**dapD – 2,3,4,5-tetrahydropyridine-2,6-dicarboxylate N-succinyltransferase, Pseudomonas aeruginosa**

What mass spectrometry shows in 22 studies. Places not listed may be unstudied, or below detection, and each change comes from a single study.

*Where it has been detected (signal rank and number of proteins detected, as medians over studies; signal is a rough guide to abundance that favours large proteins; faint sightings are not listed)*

* intracellular in epithelial cells (Pseudomonas aeruginosa with Homo sapiens) | #290 of 4200 (1 study)
* cultured cells (Pseudomonas aeruginosa with Pseudomonas phage phiKZ) | #280 of 3000 (2 studies, 190 to 360)
* cultured cells | #350 of 2700 (16 studies, middle half 220 to 410)
* cultured cells (Pseudomonas aeruginosa with Pseudomonas phage WCHPA-P1) | #410 of 3400 (1 study)
* pellicle biofilm | #730 of 1800 (1 study)

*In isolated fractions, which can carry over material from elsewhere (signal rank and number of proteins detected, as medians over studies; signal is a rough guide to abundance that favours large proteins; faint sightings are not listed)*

* cultured cells, soluble fraction | #180 of 2200 (1 study)
* cultured cells, culture medium | #140 of 590 (1 study)
* cultured cells, membranes | #360 of 3600 (1 study)
* cultured cells, extracellular vesicles | #260 of 1800 (1 study)

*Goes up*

* nutrient-replete growth vs 48 h nitrogen starvation, in Pseudomonas aeruginosa UCBPP-PA14 cells in MOPS minimal medium: 1.7x (n=4)